# Cricetulus griseus I79_013210 (3-ketoacyl-CoA thiolase B, peroxisomal)

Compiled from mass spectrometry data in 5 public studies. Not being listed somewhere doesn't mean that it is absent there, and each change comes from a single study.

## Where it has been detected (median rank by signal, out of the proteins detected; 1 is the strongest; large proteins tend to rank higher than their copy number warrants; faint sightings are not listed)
* CHO-K1GS cells	#1300 of 4700 (1 study)
* CHO-K1 cells	#1300 of 4400 (3 studies, 950 to 1900)
* V79 cells	#1500 of 2200 (1 study)

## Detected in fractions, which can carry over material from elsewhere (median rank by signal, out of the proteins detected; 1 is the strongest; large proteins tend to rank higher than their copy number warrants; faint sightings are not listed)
* CHO cells, subcellular fractions pooled	#560 of 4600 (1 study)